Phosphorylation sites in human monocyte-derived M2a versus M1 macrophages

Macrophages derived from donors' blood monocytes were polarized either with M-CSF followed by IL-4 and IL-13 (M2a) or with GM-CSF followed by LPS and interferon-gamma (M1). Phosphopeptides were enriched from digested lysates with Ti-IMAC beads and quantified by label-free mass spectrometry. Changes at a site can arise from altered phosphorylation or from a change in the amount of the protein itself.

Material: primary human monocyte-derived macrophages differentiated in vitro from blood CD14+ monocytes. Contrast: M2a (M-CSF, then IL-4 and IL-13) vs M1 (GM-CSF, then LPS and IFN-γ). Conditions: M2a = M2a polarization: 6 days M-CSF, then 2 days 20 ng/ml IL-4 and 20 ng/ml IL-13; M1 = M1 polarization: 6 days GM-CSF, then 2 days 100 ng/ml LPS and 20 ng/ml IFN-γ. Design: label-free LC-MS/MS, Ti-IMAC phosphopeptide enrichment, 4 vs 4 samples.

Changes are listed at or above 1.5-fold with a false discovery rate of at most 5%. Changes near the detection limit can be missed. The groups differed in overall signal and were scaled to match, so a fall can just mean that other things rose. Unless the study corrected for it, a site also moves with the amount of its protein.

Of 2418 phosphorylation sites tested, 64 were higher and 100 lower in “M2a” than in “M1”.

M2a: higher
Symbol	Site	Accession	Factor
CFL1	S3	P23528	20×
LINS1	T94 and/or T100	Q8NG48	18×
CCR1	S352	P32246	16×
FLNA	S2163	P21333	15×
PLXDC2	S506	Q6UX71	14×
TPD52L2	S96	O43399	13×
SYNGR2	S3	O43760	12×
FES	T421	P07332	10×
DOK2	S269	O60496	10×
RAB11FIP1	S234	Q6WKZ4	9.7×
ANKFY1	S861	Q9P2R3	9.1×
HCLS1	T308	P14317	8.7×
FCHO2	T453	Q0JRZ9	8.7×
SH3KBP1	S108	Q96B97	8.4×
SLC4A7	S556	Q9Y6M7	8×
P2RY11	S341	Q96G91	7.5×
SLC4A7	S242	Q9Y6M7	7.5×
MAP1S	S472	Q66K74	7.3×
DENND1C	S619	Q8IV53	7×
SLC4A7	S84	Q9Y6M7	6.8×
STK10	S20	O94804	6.5×
SLC4A7	S403	Q9Y6M7	6.1×
C5AR1	S327	P21730	5.8×
GORASP1	S220	Q9BQQ3	5.8×
PLEKHO2	S390	Q8TD55	5.7×
AIF1	S39	P55008	5.6×
GAS7	S117	O60861	5.3×
ABL1	S569	P00519	5.2×
SORBS3	T106	O60504	5.2×
STIM1	S575	Q13586	5.2×
GAB2	S140 and/or S141	Q9UQC2	4.9×
OXR1	S201	Q8N573	4.6×
SDCBP	S2	O00560	4.5×
ANXA2	S12	P07355	4.5×
KIAA0930	S304	Q6ICG6	4.5×
FKBP15	S1164	Q5T1M5	4.2×
DOK3	S330	Q7L591	4.2×
RGS12	S850	O14924	3.8×
LMNA	S392	P02545	3.8×
TPI1	S21	P60174	3.6×
SRPK2	S10	P78362	3.6×
EPB41L3	S88	Q9Y2J2	3.6×
MAP3K2	S239	Q9Y2U5	3.5×
PLEC	T4030	Q15149	3.4×
SH3KBP1	S230	Q96B97	3.4×
TBC1D5	S44	Q92609	3.4×
PKM	S249	P14618	3.4×
PCM1	S1730	Q15154	3.4×
WDFY3	S817	Q8IZQ1	3.3×
WDR77	T5	Q9BQA1	3.3×
PIK3R5	S458	Q8WYR1	3.2×
CFL1	S156	P23528	3.2×
AHNAK	S5739	Q09666	3.2×
USP8	S718	P40818	3.1×
NIN	S1145	Q8N4C6	3.1×
CORO7	S21	P57737	3×
PRKCB/PRKCA	T497	P05771	2.9×
LMNA	S390	P02545	2.8×
PGM1	S117	P36871	2.8×
LMNA	S407	P02545	2.7×
KIAA0930	S324	Q6ICG6	2.7×
STK11	S31	Q15831	2.6×
ARHGAP15	S243	Q53QZ3	2.5×
HACE1	S385	Q8IYU2	2.4×

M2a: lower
Symbol	Site	Accession	Factor
PML	S530	P29590	20×
BCLAF1	Y284	Q9NYF8	19×
SRRM2	S1320	Q9UQ35	19×
PML	S518	P29590	17×
PML	S527	P29590	14×
KCTD12	S176	Q96CX2	14×
CD274	S283	Q9NZQ7	13×
BCLAF1	S183	Q9NYF8	12×
SP110	S244	Q9HB58	12×
PML	S535	P29590	11×
NIBAN1	S602	Q9BZQ8	11×
PML	S505	P29590	11×
PML	S504	P29590	11×
NES	S548	P48681	11×
HVCN1	T60	Q96D96	11×
COLGALT1	S616	Q8NBJ5	10×
SVIL	S270	O95425	10×
LRCH1	T568	Q9Y2L9	10×
SP110	S256	Q9HB58	9.6×
NES	S680	P48681	9.4×
PML	S36	P29590	9.2×
NUCB1	S369	Q02818	9.1×
LRCH1	S532	Q9Y2L9	8.8×
CYBA	S168	P13498	8.8×
PNPLA6	S420	Q8IY17	8.7×
MACF1	S5808	Q9UPN3	8.6×
PTPN1	S295	P18031	8.6×
RFTN1	T552	Q14699	8.3×
WARS1	S467	P23381	8.2×
APOBR	S939	Q0VD83	7.7×
ITGA5	S127	P08648	7.7×
HGSNAT	S243	Q68CP4	7.7×
MVP	S873	Q14764	7.4×
LILRB3	S557	O75022	7.3×
AFDN	S1083	P55196	7.2×
ERBB4	T1152	Q15303	7×
PML	S38	P29590	7×
DNAJB14	S67	Q8TBM8	6.9×
ACBD5	S418	Q5T8D3	6.8×
MAP4	S507	P27816	6.6×
NES	S471	P48681	6.5×
PANX1	S182	Q96RD7	6.4×
VIM	T426	P08670	6.4×
NIBAN1	S641	Q9BZQ8	6.4×
ERO1A	S106	Q96HE7	6.3×
SAFB2/SAFB	S233	Q14151	6.2×
SRRM1	S414	Q8IYB3	6.2×
NES	S768	P48681	6.2×
TNFAIP2	S68	Q03169	6.1×
TRPV2	S3	Q9Y5S1	6×
PITPNM1	S593	O00562	5.9×
TMPO	S67	P42167	5.9×
PPP1R18	S432	Q6NYC8	5.7×
TRPV2	S7	Q9Y5S1	5.7×
ETV6	S184	P41212	5.6×
NIBAN1	S639	Q9BZQ8	5.5×
SORT1	S825	Q99523	5.5×
SCAMP3	S76	O14828	5.5×
BCLAF1	S268	Q9NYF8	5.3×
MYO1C	S408	O00159	5.2×
SEC61B	S17	P60468	5.2×
ADGRE5	S831	P48960	5.1×
PPP1R18	S224	Q6NYC8	5.1×
ZC3H18	S534	Q86VM9	5×
CTTN	S418	Q14247	4.9×
PRP4K	S87	Q13523	4.8×
LILRB4	S318	Q8NHJ6	4.7×
DCAF5	S794	Q96JK2	4.7×
MAP4	S99	P27816	4.7×
PML	S403	P29590	4.6×
NECTIN2	T410	Q92692	4.5×
RTN1	S487	Q16799	4.5×
LILRB4	S319	Q8NHJ6	4.5×
PML	S8	P29590	4.4×
MARCKS	S118	P29966	4.4×
APOBR	S422	Q0VD83	4.2×
RFTN1	S199	Q14699	4.1×
VIM	S39	P08670	3.9×
IGF2R	S2484	P11717	3.8×
PEX14	S282	O75381	3.8×
LILRB4/LILRB1	S377	Q8NHJ6	3.7×
LILRB3	S503	O75022	3.7×
DTX3L	S532	Q8TDB6	3.6×
VIM	S459	P08670	3.6×
TMBIM1	S81	Q969X1	3.6×
SRRM2	S297	Q9UQ35	3.4×
MARCKS	S46	P29966	3.3×
SP100	S18	P23497	3.3×
CD44	S697	P16070	3.3×
ARHGEF2	S932	Q92974	3.2×
CD44	S706	P16070	3.2×
GOLGA5	S116	Q8TBA6	3.2×
ARHGEF2	S645	Q92974	3.1×
P2RX7	S390	Q99572	3.1×
RBMX/RBMXL1	S208	P38159	3.1×
ERGIC3	S116	Q9Y282	3×
PSMD1	T273	Q99460	2.9×
SLC16A3	S464	O15427	2.8×
CCNL1	S352	Q9UK58	2.7×
MATR3	S188	P43243	2.6×

Many sites lower in M2a lie on interferon-induced proteins such as PML, SP110 and PD-L1 (CD274), whose protein levels are themselves much higher in M1 cells. Higher in M2a are cofilin S3, a site of LIM kinase that inactivates cofilin, and several sites on the bicarbonate transporter SLC4A7 and on myeloid signalling adaptors such as DOK2 and HCLS1.